== Bos taurus MYOM2 (Myomesin 2) [E1BF23] ==

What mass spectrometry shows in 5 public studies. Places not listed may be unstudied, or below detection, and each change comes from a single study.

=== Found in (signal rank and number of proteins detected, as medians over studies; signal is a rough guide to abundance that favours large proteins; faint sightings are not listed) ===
- longissimus thoracis muscle  no. 23 of 600 (1 study)
- skeletal muscle  no. 34 of 580 (2 studies, 25 to 42)

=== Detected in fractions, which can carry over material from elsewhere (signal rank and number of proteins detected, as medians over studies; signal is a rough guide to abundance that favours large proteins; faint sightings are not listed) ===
- heart, mitochondria  no. 530 of 3500 (1 study)

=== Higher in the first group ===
- primary bovine myoblast lines derived from skeletal muscle and expanded in culture | conventional differentiation medium vs undifferentiated myoblasts in myoblast medium | 4.5-fold (n=2)